**CYB561A3 Lysosomal membrane ascorbate-dependent ferrireductase CYB561A3, Homo sapiens**

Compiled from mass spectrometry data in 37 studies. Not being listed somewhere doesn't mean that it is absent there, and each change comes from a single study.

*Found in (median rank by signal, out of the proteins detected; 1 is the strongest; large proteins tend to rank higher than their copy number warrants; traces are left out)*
* hepatic stellate cells: no. 2000 of 6400 (1 study)
* iPSC-derived microglia: no. 1800 of 5000 (2 studies, 1400 to 2200)
* monocyte-derived macrophages: no. 2000 of 5100 (2 studies, 660 to 3300)
* naive B cells: no. 1200 of 1800 (1 study)
* B cells: no. 1300 of 2000 (1 study)
* chronic lymphocytic leukemia cells: no. 1700 of 3000 (1 study)
* mesenchymal stem cells: no. 1800 of 2700 (1 study)
* PSN1 cells: no. 3300 of 8900 (1 study)
* microglia: no. 3100 of 7200 (1 study)
* CD4+ T cells: no. 3300 of 7700 (1 study)
* MIA PaCa-2 cells: no. 3500 of 8600 (1 study)
* astrocytes: no. 3300 of 5600 (1 study)
* HT-1080 cells: no. 4400 of 8900 (1 study)
* astrocytes (Homo sapiens with Severe acute respiratory syndrome coronavirus 2): no. 3600 of 5600 (1 study)
* K562 cells: no. 4300 of 7500 (2 studies, 3300 to 5200)
* astrocytes (Homo sapiens with Human immunodeficiency virus 1 with Severe acute respiratory syndrome coronavirus 2): no. 3800 of 5600 (1 study)
* IMR-90 cells: no. 5300 of 8500 (1 study)
* liver sinusoidal endothelial cells: no. 4800 of 6800 (1 study)
* lung endothelial cells: no. 5300 of 8500 (1 study)
* cultured cancer cells: no. 5500 of 8300 (1 study)
* PANC-1 cells: no. 5900 of 8600 (1 study)
* kidney endothelial cells: no. 5900 of 8500 (1 study)

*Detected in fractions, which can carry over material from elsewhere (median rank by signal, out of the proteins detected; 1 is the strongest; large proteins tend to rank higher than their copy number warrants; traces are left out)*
* A549 cells, late endosomes (Homo sapiens with Influenza A virus): no. 680 of 7200 (1 study)
* BJAB cells, cell surface: no. 240 of 940 (1 study)
* P493-6 cells, membranes: no. 510 of 2700 (1 study)
* ARPE-19 cells, late endosomes: no. 560 of 2400 (1 study)
* IMR-90 cells, soluble fraction: no. 2100 of 7100 (1 study)

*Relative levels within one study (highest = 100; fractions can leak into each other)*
* SK-MEL-3 cells 100, RPMI-7951 cells 70, SK-MEL-1 cells 66, G-361 cells 60, down to SH-4 cells 38

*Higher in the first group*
* CT5-3hTERT cancer-associated fibroblast spheroids | everolimus vs DMSO | 3.1-fold (n=3)
* CT5-3hTERT cancer-associated fibroblast spheroids | omipalisib vs DMSO | 3.1-fold (n=3)
* human H460 lung cancer cells | TM9SF2 knockdown vs non-targeting shRNA control | 1.6-fold (n=3)
* human Huh7 hepatoma cells | 10 mM FAC with copper vs untreated | 1.6-fold (n=4)
* total lysate of human IMR90 lung fibroblasts | replicative senescent vs proliferative | quantified only in Senescent (n=4)
* proliferative early-passage human IMR90 lung fibroblasts | DMAG-17 (3 days) vs untreated | 1.6-fold (n=3)
* lysosomes isolated by Lyso-IP from human K562 CRISPRi cells (total lysosomal extract) | MYLIP knockdown vs non-targeting control | 1.7-fold (n=3)
* human K562 chronic myeloid leukemia cells and their imatinib-resistant derivative ImR | imatinib-resistant ImR vs parental K562, both drug-free | 2.1-fold (n=4)
* human MCF10A cells | TGF-β1 (10 days) vs untreated | 1.3-fold (n=2)
* human MDA-MB-231 breast cancer cells | palbociclib (7 days) vs DMSO, in serum-containing medium | 1.5-fold (n=2)
* human MDA-MB-231 breast cancer cells | palbociclib (7 days) vs DMSO, serum-free medium for the last 24 h | 1.5-fold (n=3)
* in vitro differentiated human SGBS adipocytes | 10 µM TCBPS vs DMSO (8 days) | 1.7-fold (n=4)
* PMA-differentiated human THP-1 macrophages vs human THP-1 cells | PMA-differentiated M0 macrophages vs undifferentiated THP-1 monocytes | quantified only in M0 (n=3)
* human U251 glioblastoma cells under continuous temozolomide treatment | temozolomide for 6 days vs untreated | 1.6-fold (n=5)
* human U251 glioblastoma cells under continuous temozolomide treatment | temozolomide for 10 days vs untreated | 1.5-fold (n=5)

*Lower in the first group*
* primary chronic lymphocytic leukemia B cells from peripheral blood of patients, cultured ex vivo | 24 h after BCR stimulation vs before stimulation | 2.5-fold (n=6)
* primary chronic lymphocytic leukemia B cells from peripheral blood of patients, cultured ex vivo | 48 h after BCR stimulation vs before stimulation | 3.1-fold (n=6)
* primary chronic lymphocytic leukemia B cells from peripheral blood of patients, cultured ex vivo | 96 h after BCR stimulation vs before stimulation | 2-fold (n=6)
* human HepG2 cells | simvastatin (25 µM, 48 h) vs vehicle control | quantified only in control (n=3, technical repeats)
* human OCI-Ly8 diffuse large B cell lymphoma cells | DOT1L inhibitor plus EZH2 inhibitor vs DMSO | 1.6-fold (n=4)
* human PSN1 pancreatic cancer cells | JNJ-64619178 plus indisulam (96 h) vs DMSO | 1.9-fold (n=8)
* in vitro differentiated human SGBS adipocytes | 10 µM TBBPA vs DMSO (8 days) | 2-fold (n=4)
* in vitro differentiated human SGBS adipocytes | 10 µM TCBPA vs DMSO (8 days) | 1.7-fold (n=4)

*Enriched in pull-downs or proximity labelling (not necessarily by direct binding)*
* streptavidin pull-downs from human cells with doxycycline-induced NRAS Q61R expression after 14 days of senescence induction | 673A-Ald probe pull-down vs DMSO no-probe control | quantified only in 673A-Ald probe (n=4)

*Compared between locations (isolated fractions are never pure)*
* Homo sapiens A549 cells | late vs early endosomes, infected without amphotericin B | 5.6-fold higher (n=3)
* Homo sapiens CD4+ T cells | membrane/organelle fraction vs cytosol, resting cells | 2.1-fold higher (n=3)
* Homo sapiens | hepatic stellate cells vs hepatocytes | 7.2-fold higher (n=3)